== Exocyst complex component 1 (exoc1), Danio rerio ==

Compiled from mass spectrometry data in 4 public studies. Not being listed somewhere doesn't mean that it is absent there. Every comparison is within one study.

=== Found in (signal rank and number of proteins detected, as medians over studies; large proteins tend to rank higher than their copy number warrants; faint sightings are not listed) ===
• sperm [rank 1000 of 4700 (1 study)]
• larval trunk [rank 1700 of 5700 (1 study)]
• atrium [rank 3100 of 5300 (1 study)]
• ventricle [rank 3100 of 5000 (1 study)]
• embryo [rank 5200 of 7700 (1 study)]